cox6b1 (Cytochrome c oxidase subunit) in Danio rerio

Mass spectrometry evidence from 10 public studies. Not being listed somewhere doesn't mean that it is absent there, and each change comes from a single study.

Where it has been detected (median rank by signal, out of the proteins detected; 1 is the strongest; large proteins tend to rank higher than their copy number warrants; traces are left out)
• ventricle [#140 of 5000 (1 study)]
• tectum and habenula [#64 of 720 (1 study)]
• medulla oblongata [#71 of 580 (1 study)]
• telencephalon [#73 of 420 (2 studies, 65 to 81)]
• atrium [#290 of 5300 (1 study)]
• heart [#160 of 1200 (1 study)]
• heart ventricle [#200 of 440 (1 study)]
• liver [#820 of 3000 (2 studies, 270 to 1400)]
• larva [#730 of 1300 (1 study)]
• larval trunk [#2500 of 5700 (1 study)]
• sperm [#3000 of 4700 (1 study)]